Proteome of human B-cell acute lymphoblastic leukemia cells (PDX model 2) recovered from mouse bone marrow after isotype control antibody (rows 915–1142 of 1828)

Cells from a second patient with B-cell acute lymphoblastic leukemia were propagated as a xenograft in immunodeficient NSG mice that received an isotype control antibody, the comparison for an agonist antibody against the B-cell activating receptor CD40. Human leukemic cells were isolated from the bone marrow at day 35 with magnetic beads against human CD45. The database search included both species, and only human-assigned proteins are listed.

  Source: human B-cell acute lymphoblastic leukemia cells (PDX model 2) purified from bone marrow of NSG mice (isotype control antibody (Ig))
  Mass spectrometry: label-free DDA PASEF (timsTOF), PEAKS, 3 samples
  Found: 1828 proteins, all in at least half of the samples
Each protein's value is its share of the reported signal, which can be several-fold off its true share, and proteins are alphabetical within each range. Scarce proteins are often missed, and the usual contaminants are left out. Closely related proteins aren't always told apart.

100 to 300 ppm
Abl interactor 1 (ABI1) [Q8IZP0]; Acetyl-CoA acetyltransferase, cytosolic (ACAT2) [Q9BWD1]; Adipocyte plasma membrane-associated protein (APMAP) [Q9HDC9]; PAT complex subunit CCDC47 (CCDC47) [Q96A33]; Cyclin-dependent kinase 11A (CDK11A) [Q9UQ88]; Cytochrome c oxidase subunit 7A2, mitochondrial (COX7A2) [P14406]; Copine-3 (CPNE3) [O75131]; Cullin-1 (CUL1) [Q13616]; ATP-dependent RNA helicase DDX18 (DDX18) [Q9NVP1].
DNA fragmentation factor subunit alpha (DFFA) [O00273]; Protein diaphanous homolog 1 (DIAPH1) [O60610]; Translation initiation factor eIF2B subunit delta (EIF2B4) [Q9UI10]; Eukaryotic translation initiation factor 5 (EIF5) [P55010]; Germinal center-associated signaling and motility protein (GCSAM) [Q8N6F7]; Glomulin (GLMN) [Q92990]; Eukaryotic peptide chain release factor GTP-binding subunit ERF3A (GSPT1) [P15170]; Eukaryotic peptide chain release factor GTP-binding subunit ERF3B (GSPT2) [Q8IYD1]; GTP-binding protein 1 (GTPBP1) [O00178].
Histone deacetylase 2 (HDAC2) [Q92769]; Heterogeneous nuclear ribonucleoproteins C1/C2 (HNRNPC) [P07910]; Peroxisomal multifunctional enzyme type 2 (HSD17B4) [P51659]; Insulin-degrading enzyme (IDE) [P14735]; Galectin-3 (LGALS3) [P17931]; Complex III assembly factor LYRM7 (LYRM7) [Q5U5X0]; Mitotic spindle assembly checkpoint protein MAD1 (MAD1L1) [Q9Y6D9]; Small ribosomal subunit protein mS27 (MRPS27) [Q92552]; ATP synthase F(0) complex subunit a (MT-ATP6) [P00846].
N-acetylneuraminate-9-phosphate synthase (NANS) [Q9NR45]; Nck-associated protein 1-like (NCKAP1L) [P55160]; Protein NDRG3 (NDRG3) [Q9UGV2]; NADH dehydrogenase [ubiquinone] 1 alpha subcomplex subunit 9, mitochondrial (NDUFA9) [Q16795]; Prohibitin 1 (PHB1) [P35232]; Histone lysine demethylase PHF8 (PHF8) [Q9UPP1]; Pyridoxal phosphate homeostasis protein (PLPBP) [O94903]; DNA-directed RNA polymerases I, II, and III subunit RPABC3 (POLR2H) [P52434]; Protein arginine N-methyltransferase 5 (PRMT5) [O14744].
26S proteasome non-ATPase regulatory subunit 10 (PSMD10) [O75832]; Ras-related protein Rab-1B (RAB1B) [Q9H0U4]; Rab3 GTPase-activating protein catalytic subunit (RAB3GAP1) [Q15042]; Ribonucleoprotein PTB-binding 1 (RAVER1) [Q8IY67]; Ribonuclease H2 subunit C (RNASEH2C) [Q8TDP1]; Reticulon-4 (RTN4) [Q9NQC3]; Protein SCO1 homolog, mitochondrial (SCO1) [O75880]; Spermine synthase (SMS) [P52788]; Signal recognition particle subunit SRP54 (SRP54) [P61011].
Mitochondrial import receptor subunit TOM22 homolog (TOMM22) [Q9NS69]; Protein unc-45 homolog A (UNC45A) [Q9H3U1]; Regulator of nonsense transcripts 2 (UPF2) [Q9HAU5]; Exportin-7 (XPO7) [Q9UIA9]; Zinc finger CCCH domain-containing protein 11A (ZC3H11A) [O75152].

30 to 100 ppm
Alanyl-tRNA editing protein Aarsd1 (AARSD1) [Q9BTE6]; Putative protein-lysine deacylase ABHD14B (ABHD14B) [Q96IU4]; Actin-related protein 3 (ACTR3) [P61158]; Putative annexin A2-like protein (ANXA2P2) [A6NMY6]; Annexin A6 (ANXA6) [P08133]; Methylthioribulose-1-phosphate dehydratase (APIP) [Q96GX9]; DCC-interacting protein 13-alpha (APPL1) [Q9UKG1]; ADP-ribosylation factor 6 (ARF6) [P62330]; E3 ubiquitin-protein ligase ARIH1 (ARIH1) [Q9Y4X5]; ADP-ribosylation factor-like protein 6-interacting protein 1 (ARL6IP1) [Q15041]; Armadillo repeat-containing protein 1 (ARMC1) [Q9NVT9]; Actin-related protein 2/3 complex subunit 1A (ARPC1A) [Q92747]; Sarcoplasmic/endoplasmic reticulum calcium ATPase 2 (ATP2A2) [P16615]; ATP synthase F(0) complex subunit k, mitochondrial (ATP5MK) [Q96IX5]; V-type proton ATPase subunit G 1 (ATP6V1G1) [O75348].
Aurora kinase B (AURKB) [Q96GD4]; BPTF-associated chromatin complex component 1 (BACC1) [Q8IXM2]; Apoptosis regulator Bcl-2 (BCL2) [P10415]; Protein BRICK1 (BRK1) [Q8WUW1]; Ester hydrolase C11orf54 (C11orf54) [Q9H0W9]; Cysteine--tRNA ligase, cytoplasmic (CARS1) [P49589]; Calsequestrin-1 (CASQ1) [P31415]; Core-binding factor subunit beta (CBFB) [Q13951]; Copper chaperone for superoxide dismutase (CCS) [O14618]; Centromere protein V (CENPV) [Q7Z7K6]; Ceramide synthase 2 (CERS2) [Q96G23]; Chromosome alignment-maintaining phosphoprotein 1 (CHAMP1) [Q96JM3]; Charged multivesicular body protein 4a (CHMP4A) [Q9BY43]; Charged multivesicular body protein 5 (CHMP5) [Q9NZZ3]; CCHC-type zinc finger nucleic acid binding protein (CNBP) [P62633].
CCR4-NOT transcription complex subunit 9 (CNOT9) [Q92600]; Collagen alpha-1(II) chain (COL2A1) [P02458]; Copine-2 (CPNE2) [Q96FN4]; Transcriptional repressor CTCF (CTCF) [P49711]; Dipeptidyl peptidase 1 (CTSC) [P53634]; Homeobox protein cut-like 2 (CUX2) [O14529]; NADH-cytochrome b5 reductase 3 (CYB5R3) [P00387]; Cytochrome c (CYCS) [P99999]; Dolichyl-diphosphooligosaccharide--protein glycosyltransferase subunit DAD1 (DAD1) [P61803]; Small ribosomal subunit protein mS29 (DAP3) [P51398]; DDB1- and CUL4-associated factor 7 (DCAF7) [P61962]; ATP-dependent RNA helicase DDX39A (DDX39A) [O00148]; ATP-dependent RNA helicase DDX3Y (DDX3Y) [O15523]; Probable ATP-dependent RNA helicase DDX47 (DDX47) [Q9H0S4]; Sphingolipid delta(4)-desaturase DES1 (DEGS1) [O15121].
Dihydrolipoyllysine-residue acetyltransferase component of pyruvate dehydrogenase complex, mitochondrial (DLAT) [P10515]; Aspartyl aminopeptidase (DNPEP) [Q9ULA0]; Dolichol-phosphate mannosyltransferase subunit 1 (DPM1) [O60762]; Protein Dr1 (DR1) [Q01658]; Desmoplakin (DSP) [P15924]; Translation initiation factor eIF2B subunit gamma (EIF2B3) [Q9NR50]; Eukaryotic translation initiation factor 3 subunit H (EIF3H) [O15372]; Engulfment and cell motility protein 1 (ELMO1) [Q92556]; Emerin (EMD) [P50402]; Ribosomal RNA small subunit methyltransferase NEP1 (EMG1) [Q92979]; Electron transfer flavoprotein subunit alpha, mitochondrial (ETFA) [P13804]; Exosome complex component CSL4 (EXOSC1) [Q9Y3B2]; Exosome complex component 10 (EXOSC10) [Q01780]; Oxaloacetate tautomerase FAHD2A, mitochondrial (FAHD2A) [Q96GK7]; Filamin-B (FLNB) [O75369].
Glucose-6-phosphate 1-dehydrogenase (G6PD) [P11413]; GA-binding protein alpha chain (GABPA) [Q06546]; GTPase-activating protein and VPS9 domain-containing protein 1 (GAPVD1) [Q14C86]; Golgi to ER traffic protein 4 homolog (GET4) [Q7L5D6]; Guanine nucleotide-binding protein subunit alpha-13 (GNA13) [Q14344]; Guanine nucleotide-binding protein-like 1 (GNL1) [P36915]; Glucosamine-6-phosphate deaminase 1 (GNPDA1) [P46926]; Golgi reassembly-stacking protein 2 (GORASP2) [Q9H8Y8]; Golgi SNAP receptor complex member 1 (GOSR1) [O95249]; HBS1-like protein (HBS1L) [Q9Y450]; 5'-deoxynucleotidase HDDC2 (HDDC2) [Q7Z4H3]; Haloacid dehalogenase-like hydrolase domain-containing 5 (HDHD5) [Q9BXW7]; 3-hydroxyisobutyrate dehydrogenase, mitochondrial (HIBADH) [P31937]; Adenosine 5'-monophosphoramidase HINT2 (HINT2) [Q9BX68]; HLA class I histocompatibility antigen, B alpha chain (HLA-B) [P01889].
High mobility group protein B1 (HMGB1) [P09429]; Heterogeneous nuclear ribonucleoprotein H2 (HNRNPH2) [P55795]; 4-hydroxyphenylpyruvate dioxygenase-like protein (HPDL) [Q96IR7]; Heat shock 70 kDa protein 14 (HSPA14) [Q0VDF9]; Hypoxia up-regulated protein 1 (HYOU1) [Q9Y4L1]; Inositol 1,4,5-triphosphate receptor associated 2 (IRAG2) [Q12912]; Alpha-ketoglutarate dehydrogenase component 4 (KGD4) [P82909]; LIM and SH3 domain protein 1 (LASP1) [Q14847]; Leucine-rich repeat flightless-interacting protein 1 (LRRFIP1) [Q32MZ4]; Cation-dependent mannose-6-phosphate receptor (M6PR) [P20645]; ADP-ribose glycohydrolase MACROD1 (MACROD1) [Q9BQ69]; Dolichyl-diphosphooligosaccharide--protein glycosyltransferase subunit MAGT1 (MAGT1) [Q9H0U3]; Mitogen-activated protein kinase 3 (MAPK3) [P27361]; Malectin (MLEC) [Q14165]; Mannosyl-oligosaccharide glucosidase (MOGS) [Q13724].
Mannose-6-phosphate isomerase (MPI) [P34949]; Large ribosomal subunit protein uL11m (MRPL11) [Q9Y3B7]; Large ribosomal subunit protein uL24m (MRPL24) [Q96A35]; Large ribosomal subunit protein mL45 (MRPL45) [Q9BRJ2]; Small ribosomal subunit protein uS17m (MRPS17) [Q9Y2R5]; Small ribosomal subunit protein mS26 (MRPS26) [Q9BYN8]; Small ribosomal subunit protein bS1m (MRPS28) [Q9Y2Q9]; Metastasis-associated protein MTA1 (MTA1) [Q13330]; Mitochondrial carrier homolog 2 (MTCH2) [Q9Y6C9]; Bifunctional methylenetetrahydrofolate dehydrogenase/cyclohydrolase, mitochondrial (MTHFD2) [P13995]; Metaxin-1 (MTX1) [Q13505]; N-alpha-acetyltransferase 11 (NAA11) [Q9BSU3]; Nuclear cap-binding protein subunit 2 (NCBP2) [P52298]; NADH-ubiquinone oxidoreductase 75 kDa subunit, mitochondrial (NDUFS1) [P28331]; NADH dehydrogenase [ubiquinone] iron-sulfur protein 3, mitochondrial (NDUFS3) [O75489].
NADH dehydrogenase [ubiquinone] iron-sulfur protein 6, mitochondrial (NDUFS6) [O75380]; Serine/threonine-protein kinase Nek9 (NEK9) [Q8TD19]; Negative elongation factor A (NELFA) [Q9H3P2]; H/ACA ribonucleoprotein complex subunit 2 (NHP2) [Q9NX24]; MKI67 FHA domain-interacting nucleolar phosphoprotein (NIFK) [Q9BYG3]; Polynucleotide 5'-hydroxyl-kinase NOL9 (NOL9) [Q5SY16]; H/ACA ribonucleoprotein complex subunit 3 (NOP10) [Q9NPE3]; Nuclear pore complex protein Nup205 (NUP205) [Q92621]; Nucleoporin NUP35 (NUP35) [Q8NFH5]; Nucleoporin p54 (NUP54) [Q7Z3B4]; Proteasomal ATPase-associated factor 1 (PAAF1) [Q9BRP4]; Pyridoxal-dependent decarboxylase domain-containing protein 1 (PDXDC1) [Q6P996]; 14 kDa phosphohistidine phosphatase (PHPT1) [Q9NRX4]; PITH domain-containing protein 1 (PITHD1) [Q9GZP4]; Phosphatidylinositol transfer protein alpha isoform (PITPNA) [Q00169].
Protein phosphatase 1A (PPM1A) [P35813]; Protein phosphatase 1B (PPM1B) [O75688]; Protein phosphatase methylesterase 1 (PPME1) [Q9Y570]; Serine/threonine-protein phosphatase PP1-gamma catalytic subunit (PPP1CC) [P36873]; Protein kinase C beta type (PRKCB) [P05771]; 26S proteasome non-ATPase regulatory subunit 8 (PSMD8) [P48556]; Small ribosomal subunit protein mS39 (PTCD3) [Q96EY7]; Tyrosine-protein phosphatase non-receptor type 11 (PTPN11) [Q06124]; Ras-related protein Rab-2A (RAB2A) [P61019]; UV excision repair protein RAD23 homolog B (RAD23B) [P54727]; Ran-binding protein 6 (RANBP6) [O60518]; RasGAP-activating-like protein 1 (RASAL1) [O95294]; Ras association domain-containing protein 2 (RASSF2) [P50749]; Regulator of G-protein signaling 19 (RGS19) [P49795]; Ribulose-phosphate 3-epimerase (RPE) [Q96AT9].
Replication termination factor 2 (RTF2) [Q9BY42]; Protein S100-A9 (S100A9) [P06702]; Scaffold attachment factor B2 (SAFB2) [Q14151]; Septin-1 (SEPTIN1) [Q8WYJ6]; Splicing factor 3A subunit 1 (SF3A1) [Q15459]; Sideroflexin-2 (SFXN2) [Q96NB2]; Adapter SH3BGRL (SH3BGRL) [O75368]; Paired amphipathic helix protein Sin3a (SIN3A) [Q96ST3]; Superoxide dismutase [Mn], mitochondrial (SOD2) [P04179]; Sorbitol dehydrogenase (SORD) [Q00796]; Signal recognition particle receptor subunit alpha (SRPRA) [P08240]; Serine/arginine repetitive matrix protein 1 (SRRM1) [Q8IYB3]; Translocon-associated protein subunit delta (SSR4) [P51571]; Striatin (STRN) [O43815]; Activated RNA polymerase II transcriptional coactivator p15 (SUB1) [P53999].
SUN domain-containing protein 2 (SUN2) [Q9UH99]; ATP-dependent RNA helicase SUPV3L1, mitochondrial (SUPV3L1) [Q8IYB8]; Surfeit locus protein 4 (SURF4) [O15260]; Tapasin (TAPBP) [O15533]; F-box-like/WD repeat-containing protein TBL1XR1 (TBL1XR1) [Q9BZK7]; Mitochondrial import inner membrane translocase subunit Tim10 (TIMM10) [P62072]; Mitochondrial import inner membrane translocase subunit Tim9 (TIMM9) [Q9Y5J7]; Transmembrane 9 superfamily member 3 (TM9SF3) [Q9HD45]; Transmembrane 9 superfamily member 4 (TM9SF4) [Q92544]; Translation machinery-associated protein 16 (TMA16) [Q96EY4]; Transmembrane emp24 domain-containing protein 10 (TMED10) [P49755]; EKC/KEOPS complex subunit TP53RK (TP53RK) [Q96S44]; Tripeptidyl-peptidase 1 (TPP1) [O14773]; tRNA (adenine(58)-N(1))-methyltransferase catalytic subunit TRMT61A (TRMT61A) [Q96FX7]; TELO2-interacting protein 1 homolog (TTI1) [O43156].
Tubulin beta 8B (TUBB8B) [A6NNZ2]; Splicing factor U2AF 26 kDa subunit (U2AF1L4) [Q8WU68]; UDP-N-acetylhexosamine pyrophosphorylase (UAP1) [Q16222]; Ubiquitin-associated protein 2 (UBAP2) [Q5T6F2]; Ubiquitin-conjugating enzyme E2 K (UBE2K) [P61086]; UDP-glucose:glycoprotein glucosyltransferase 1 (UGGT1) [Q9NYU2]; Ubiquitin carboxyl-terminal hydrolase 24 (USP24) [Q9UPU5]; Ubiquitin carboxyl-terminal hydrolase 5 (USP5) [P45974]; Vesicle-associated membrane protein-associated protein B/C (VAPB) [O95292]; Synaptic vesicle membrane protein VAT-1 homolog (VAT1) [Q99536]; tRNA (guanine-N(7)-)-methyltransferase non-catalytic subunit WDR4 (WDR4) [P57081]; WD repeat-containing protein 70 (WDR70) [Q9NW82]; Y-box-binding protein 3 (YBX3) [P16989].